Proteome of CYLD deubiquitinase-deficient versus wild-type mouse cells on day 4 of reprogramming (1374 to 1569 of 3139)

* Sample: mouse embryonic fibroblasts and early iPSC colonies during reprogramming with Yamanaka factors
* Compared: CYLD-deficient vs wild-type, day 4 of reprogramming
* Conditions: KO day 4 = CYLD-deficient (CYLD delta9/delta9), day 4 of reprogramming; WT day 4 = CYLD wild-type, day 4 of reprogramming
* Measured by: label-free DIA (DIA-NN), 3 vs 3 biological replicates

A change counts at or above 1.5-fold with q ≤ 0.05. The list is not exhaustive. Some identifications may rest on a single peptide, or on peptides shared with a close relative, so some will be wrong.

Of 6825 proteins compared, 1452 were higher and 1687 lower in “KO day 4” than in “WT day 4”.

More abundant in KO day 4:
SPRY domain-containing 3 (Spryd3): 1.8×, 3/3 agree; Transmembrane protein 87A (Tmem87a): 1.8×, 3/3 agree; Medium-chain specific acyl-CoA dehydrogenase, mitochondrial (Acadm): 1.8×, 3/3 agree; Zinc transporter ZIP10 (Slc39a10): 1.8×, 3/3 agree; ATP synthase peripheral stalk subunit d, mitochondrial (Atp5pd): 1.8×, 3/3 agree; Paired amphipathic helix protein Sin3a (Sin3a): 1.8×, 3/3 agree; Protein ARV1 (Arv1): 1.8×, 3/3 agree; Small ribosomal subunit protein mS29 (Dap3): 1.8×, 3/3 agree; Elongation factor Ts, mitochondrial (Tsfm): 1.8×, 3/3 agree; Regulator of chromosome condensation (Rcc1): 1.8×, 3/3 agree; Nucleolar protein 16 (Nop16): 1.8×, 3/3 agree; pre-rRNA 2'-O-ribose RNA methyltransferase FTSJ3 (Ftsj3): 1.8×, 3/3 agree; MICOS complex subunit Mic10 (Micos10): 1.8×, 3/3 agree; Mitotic spindle assembly checkpoint protein MAD1 (Mad1l1): 1.8×, 3/3 agree; Large ribosomal subunit protein uL23m (Mrpl23): 1.8×, 3/3 agree; Peroxiredoxin-4 (Prdx4): 1.8×, 3/3 agree; Small ribosomal subunit protein mS40 (Mrps18b): 1.8×, 3/3 agree; Large ribosomal subunit protein uL16m (Mrpl16): 1.8×, 3/3 agree; Laminin subunit alpha-4 (Lama4): 1.8×, 3/3 agree; Outer mitochondrial transmembrane helix translocase (Atad1): 1.8×, 3/3 agree; Fanconi anemia group D2 protein homolog (Fancd2): 1.8×, 3/3 agree; Protein max (Max): 1.8×, 3/3 agree; Lysine-specific demethylase 5B (Kdm5b): 1.8×, 3/3 agree; ER membrane protein complex subunit 2 (Emc2): 1.8×, 3/3 agree; Small ribosomal subunit protein mS26 (Mrps26): 1.8×, 3/3 agree; Guanine nucleotide-binding protein G(s) subunit alpha isoforms XLas (Gnas): 1.8×, 3/3 agree; Centromere protein U (Cenpu): 1.8×, 3/3 agree; Solute carrier family 25 member 33 (Slc25a33): 1.8×, 3/3 agree; Iron-sulfur cluster assembly 1 homolog, mitochondrial (Isca1): 1.8×, 3/3 agree; TATA-box-binding protein (Tbp): 1.8×, 3/3 agree.
Transcription factor Jun (Jun/Junb/Jund): 1.8×, 3/3 agree; General transcription factor 3C polypeptide 2 (Gtf3c2): 1.8×, 3/3 agree; Nucleolar protein 58 (Nop58): 1.8×, 3/3 agree; Mitochondrial potassium channel (Ccdc51): 1.8×, 3/3 agree; Calnexin (Canx): 1.8×, 3/3 agree; Small ribosomal subunit protein mS23 (Mrps23): 1.8×, 3/3 agree; tRNA methyltransferase 10 homolog C (Trmt10c): 1.8×, 3/3 agree; SUN domain-containing protein 1 (Sun1): 1.8×, 3/3 agree; Nucleobindin-1 (Nucb1): 1.8×, 3/3 agree; Mannosyl-oligosaccharide 1,2-alpha-mannosidase IB (Man1a2): 1.8×, 3/3 agree; Ribosomal RNA processing protein 1 homolog B (Rrp1b): 1.8×, 3/3 agree; Histone acetyltransferase KAT2A (Kat2a): 1.8×, 3/3 agree; Glycosaminoglycan xylosylkinase (Fam20b): 1.8×, 3/3 agree; RIKEN cDNA 2310061I04 gene (2310061I04Rik): 1.8×, 3/3 agree; Short-chain specific acyl-CoA dehydrogenase, mitochondrial (Acads): 1.8×, 3/3 agree; Nucleolar MIF4G domain-containing protein 1 (Nom1): 1.8×, 3/3 agree; Dolichyl-phosphate beta-glucosyltransferase (Alg5): 1.8×, 3/3 agree; Zinc finger protein RFP (Trim27): 1.8×, 3/3 agree; Hyaluronidase-2 (Hyal2): 1.8×, 3/3 agree; Nucleophosmin (Npm1): 1.8×, 3/3 agree; NADH dehydrogenase [ubiquinone] iron-sulfur protein 8, mitochondrial (Ndufs8): 1.8×, 3/3 agree; Histone H2B type 1-F/J/L (H2bc7/H2bc14/H2bc3/…): 1.8×, 3/3 agree; Adipocyte-related X-chromosome expressed sequence 1 (Arxes1/Arxes2): 1.8×, 3/3 agree; E3 ubiquitin-protein ligase Mdm2 (Mdm2): 1.8×, 3/3 agree; H/ACA ribonucleoprotein complex subunit 3 (Nop10): 1.8×, 3/3 agree; Prosaposin (Psap): 1.8×, 3/3 agree; Large ribosomal subunit protein mL49 (Mrpl49): 1.8×, 3/3 agree; 60 kDa heat shock protein, mitochondrial (Hspd1): 1.8×, 3/3 agree; Collagen alpha-2(IV) chain (Col4a2): 1.8×, 3/3 agree; Nucleolar complex protein 4 homolog (Noc4l): 1.8×, 3/3 agree.
Thy-1 membrane glycoprotein (Thy1): 1.8×, 3/3 agree; N(4)-(beta-N-acetylglucosaminyl)-L-asparaginase (Aga): 1.8×, 3/3 agree; ATP-dependent RNA helicase DDX50 (Ddx50/Ddx21): 1.8×, 3/3 agree; Dol-P-Glc:Glc(2)Man(9)GlcNAc(2)-PP-Dol alpha-1,2-glucosyltransferase (Alg10b): 1.8×, 3/3 agree; Large ribosomal subunit protein mL48 (Mrpl48): 1.8×, 3/3 agree; Serine/arginine-rich splicing factor 9 (Srsf9): 1.8×, 3/3 agree; Alpha-galactosidase A (Gla): 1.8×, 3/3 agree; H/ACA ribonucleoprotein complex subunit 1 (Gar1): 1.8×, 3/3 agree; Electron transfer flavoprotein subunit alpha, mitochondrial (Etfa): 1.8×, 3/3 agree; Glycine dehydrogenase (decarboxylating), mitochondrial (Gldc): 1.8×, 3/3 agree; NADH dehydrogenase [ubiquinone] 1 alpha subcomplex assembly factor 2 (Ndufaf2): 1.8×, 3/3 agree; Nucleolar and coiled-body phosphoprotein 1 (Nolc1): 1.8×, 3/3 agree; ATP synthase peripheral stalk subunit OSCP, mitochondrial (Atp5po): 1.8×, 3/3 agree; Protein O-mannosyl-transferase TMTC3 (Tmtc3): 1.8×, 3/3 agree; Sphingomyelin phosphodiesterase 4 (Smpd4): 1.8×, 3/3 agree; Tudor-interacting repair regulator protein (Nudt16l1): 1.8×, 3/3 agree; Small ribosomal subunit protein mS34 (Mrps34): 1.8×, 3/3 agree; Protein C-mannosyl-transferase DPY19L3 (Dpy19l3): 1.8×, 3/3 agree; Probable cysteine--tRNA ligase, mitochondrial (Cars2): 1.8×, 3/3 agree; Histone-lysine N-methyltransferase ASH1L (Ash1l): 1.8×, 3/3 agree; Electron transfer flavoprotein subunit beta (Etfb): 1.8×, 3/3 agree; Serine protease HTRA1 (Htra1): 1.8×, 3/3 agree; Nucleolus and neural progenitor protein (Nepro): 1.8×, 3/3 agree; Sarcoplasmic/endoplasmic reticulum calcium ATPase 2 (Atp2a2/Atp2a3): 1.8×, 3/3 agree; Chromatin-remodeling ATPase INO80 (Ino80): 1.8×, 3/3 agree; SWI/SNF-related matrix-associated actin-dependent regulator of chromatin subfamily A member 4 (Smarca4): 1.7×, 3/3 agree; TATA box-binding protein-associated factor RNA polymerase I subunit C (Taf1c): 1.7×, 3/3 agree; Small ribosomal subunit protein uS9m (Mrps9): 1.7×, 3/3 agree; Proline-, glutamic acid- and leucine-rich protein 1 (Pelp1): 1.7×, 3/3 agree; Erythroid differentiation-related factor 1 (Edrf1): 1.7×, 2/2 agree.
Origin recognition complex subunit 2 (Orc2): 1.7×, 3/3 agree; Low-density lipoprotein receptor-related protein 10 (Lrp10): 1.7×, 3/3 agree; NF-kappa-B-repressing factor (Nkrf): 1.7×, 3/3 agree; Mitochondrial inner membrane m-AAA protease component AFG3L2 (Afg3l2): 1.7×, 3/3 agree; Phosphatidylinositol 4-kinase type 2-beta (Pi4k2b): 1.7×, 3/3 agree; Nucleoprotein TPR (Tpr): 1.7×, 3/3 agree; NHP2-like protein 1 (Snu13): 1.7×, 3/3 agree; Sphingosine 1-phosphate receptor 2 (S1pr2): 1.7×, 3/3 agree.

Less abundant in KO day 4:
LINE-1 type transposase domain-containing protein 1 (L1td1): 2.1×, 3/3 agree; Ubiquitin recognition factor in ER-associated degradation protein 1 (Ufd1): 2.1×, 3/3 agree; Ubiquitin thioesterase OTUB1 (Otub1): 2.1×, 3/3 agree; Translationally-controlled tumor protein (Tpt1): 2.1×, 3/3 agree; Kelch domain-containing protein 4 (Klhdc4): 2.1×, 3/3 agree; Alpha-parvin (Parva): 2.1×, 3/3 agree; Amidophosphoribosyltransferase (Ppat): 2.1×, 3/3 agree; Peptidyl-prolyl cis-trans isomerase NIMA-interacting 1 (Pin1): 2.1×, 3/3 agree; Septin-6 (Septin6): 2.1×, 3/3 agree; Cytochrome P450 2S1 (Cyp2s1): 2.1×, 3/3 agree; Cytosolic non-specific dipeptidase (Cndp2): 2.1×, 3/3 agree; Transmembrane and coiled-coil domain-containing protein 6 (Tmco6): 2.1×, 3/3 agree; [F-actin]-monooxygenase MICAL1 (Mical1): 2.1×, 3/3 agree; Centrosomal protein of 170 kDa (Cep170): 2.1×, 3/3 agree; Adaptin ear-binding coat-associated protein 2 (Necap2): 2.1×, 3/3 agree; Dual specificity protein phosphatase 14 (Dusp14): 2.1×, 2/2 agree; DnaJ homolog subfamily B member 5 (Dnajb5/Dnajb4): 2.1×, 3/3 agree; Crk-like protein (Crkl): 2.1×, 3/3 agree; MOB kinase activator 1B (Mob1b/Mob1a): 2.1×, 3/3 agree; Rho-associated protein kinase 2 (Rock2): 2.1×, 3/3 agree; DNA repair nuclease/redox regulator APEX1 (Apex1): 2.1×, 3/3 agree; Rab proteins geranylgeranyltransferase component A 1 (Chm): 2.1×, 3/3 agree; Hsp90 co-chaperone Cdc37 (Cdc37): 2.1×, 3/3 agree.
Xaa-Pro dipeptidase (Pepd): 2.1×, 3/3 agree; Cytoplasmic tRNA 2-thiolation protein 1 (Ctu1): 2.1×, 3/3 agree; Peptidyl-prolyl cis-trans isomerase D (Ppid): 2.1×, 3/3 agree; Oligoribonuclease, mitochondrial (Rexo2): 2.1×, 3/3 agree; Alanyl-tRNA editing protein Aarsd1 (Aarsd1): 2.1×, 3/3 agree; E3 ubiquitin-protein ligase ZNF598 (Znf598): 2.1×, 3/3 agree; TGF-beta-activated kinase 1 and MAP3K7-binding protein 1 (Tab1): 2.1×, 3/3 agree; 5-hydroxymethyl-dUMP N-hydrolase (Dnph1): 2.1×, 3/3 agree; Inhibitor of Bruton tyrosine kinase (Ibtk): 2.1×, 3/3 agree; CCR4-NOT transcription complex subunit 2 (Cnot2): 2.1×, 3/3 agree; Protein CASC3 (Casc3): 2.1×, 3/3 agree; Splicing factor C9orf78 homolog (Q3TQI7): 2.1×, 3/3 agree; PSME3-interacting protein (Psme3ip1): 2.1×, 3/3 agree; Mid1-interacting protein 1 (Mid1ip1): 2.1×, 3/3 agree; Protein TANC1 (Tanc1): 2.1×, 3/3 agree; Vacuolar protein sorting-associated protein 26B (Vps26b): 2.1×, 3/3 agree; Serine/threonine-protein kinase TAO3 (Taok3): 2.1×, 3/3 agree; Oxysterol-binding protein 1 (Osbp): 2.1×, 3/3 agree; Caspase-6 (Casp6): 2.1×, 3/3 agree; Sorting nexin-12 (Snx12): 2.1×, 3/3 agree; Proteasome subunit alpha type-3 (Psma3): 2.1×, 3/3 agree; Ubiquitin carboxyl-terminal hydrolase 5 (Usp5): 2.1×, 3/3 agree; Peptidyl-prolyl cis-trans isomerase FKBP3 (Fkbp3): 2.1×, 3/3 agree.
SERPINE1 mRNA-binding protein 1 (Serbp1): 2.1×, 3/3 agree; Alpha-tocopherol transfer protein-like (Ttpal): 2.1×, 3/3 agree; Protein Daple (Ccdc88c): 2.1×, 3/3 agree; Abasic site processing protein HMCES (Hmces): 2.1×, 3/3 agree; 26S proteasome non-ATPase regulatory subunit 9 (Psmd9): 2.1×, 3/3 agree; Flap endonuclease GEN homolog 1 (Gen1): 2.1×, 3/3 agree; E3 ubiquitin-protein ligase RNF25 (Rnf25): 2.1×, 3/3 agree; Transitional endoplasmic reticulum ATPase (Vcp): 2.1×, 3/3 agree; Tight junction-associated protein 1 (Tjap1): 2.1×, 3/3 agree; Branched-chain-amino-acid aminotransferase, cytosolic (Bcat1): 2.1×, 3/3 agree; UPF0696 protein C11orf68 homolog (Bles03): 2.1×, 3/3 agree; Protein FAM50B (Fam50b/Fam50a): 2.1×, 3/3 agree; Histone deacetylase 4 (Hdac4): 2.1×, 2/2 agree; NSFL1 cofactor p47 (Nsfl1c): 2.1×, 3/3 agree; Prefoldin subunit 3 (Vbp1): 2.1×, 3/3 agree; Calpain-2 catalytic subunit (Capn2): 2.1×, 3/3 agree; Glutathione reductase, mitochondrial (Gsr): 2.1×, 3/3 agree; tRNA (guanine(37)-N(1))-methyltransferase (Trmt5): 2.1×, 3/3 agree; Heat shock 70 kDa protein 4 (Hspa4): 2×, 3/3 agree; 116 kDa U5 small nuclear ribonucleoprotein component (Eftud2/Eef2): 2×, 3/3 agree; Serine/threonine-protein kinase WNK1 (Wnk1): 2×, 3/3 agree; Alpha-actinin-1 (Actn1): 2×, 3/3 agree; Small ribosomal subunit protein uS19 (Rps15): 2×, 3/3 agree.
Quinone oxidoreductase (Cryz): 2×, 3/3 agree; Chloride intracellular channel protein 1 (Clic1): 2×, 3/3 agree; 1-phosphatidylinositol 4,5-bisphosphate phosphodiesterase beta-3 (Plcb3): 2×, 3/3 agree; BTB/POZ domain-containing adapter for CUL3-mediated RhoA degradation protein 3 (Kctd10): 2×, 3/3 agree; tRNA (adenine(58)-N(1))-methyltransferase non-catalytic subunit TRM6 (Trmt6): 2×, 3/3 agree; RNA-binding protein 3 (Rbm3): 2×, 3/3 agree; Heat shock protein HSP 90-alpha (Hsp90aa1/Hsp90ab1): 2×, 3/3 agree; Aldo-keto reductase family 1 member C13 (Akr1c13): 2×, 3/3 agree; Lipoma-preferred partner homolog (Lpp): 2×, 3/3 agree; RanBP-type and C3HC4-type zinc finger-containing protein 1 (Rbck1): 2×, 3/3 agree; AT-rich interactive domain-containing protein 3A (Arid3a): 2×, 3/3 agree; Lipolysis-stimulated lipoprotein receptor (Lsr): 2×, 3/3 agree; Formin-binding protein 1 (Fnbp1): 2×, 3/3 agree; Telomerase RNA component interacting RNase (Trir): 2×, 3/3 agree; NAD-dependent protein deacetylase sirtuin-1 (Sirt1): 2×, 2/2 agree; Rho-related GTP-binding protein RhoF (Rhof): 2×, 3/3 agree; Serine/threonine-protein phosphatase 5 (Ppp5c): 2×, 3/3 agree; Queuine tRNA-ribosyltransferase accessory subunit 2 (Qtrt2): 2×, 3/3 agree; OTU domain-containing protein 7B (Otud7b): 2×, 3/3 agree; Interleukin-1 receptor-associated kinase 3 (Irak3): 2×, 3/3 agree; E3 ubiquitin-protein ligase RNF4 (Rnf4): 2×, 3/3 agree; Arfaptin-2 (Arfip2): 2×, 3/3 agree; Programmed cell death protein 2 (Pdcd2): 2×, 3/3 agree.
ADP-ribosylation factor GTPase-activating protein 2 (Arfgap2): 2×, 3/3 agree; Glycogenin-1 (Gyg1): 2×, 3/3 agree; 182 kDa tankyrase-1-binding protein (Tnks1bp1): 2×, 3/3 agree; WD repeat-containing protein 13 (Wdr13): 2×, 3/3 agree; Gephyrin (Gphn): 2×, 3/3 agree; Tyrosine-protein phosphatase non-receptor type 12 (Ptpn12): 2×, 3/3 agree.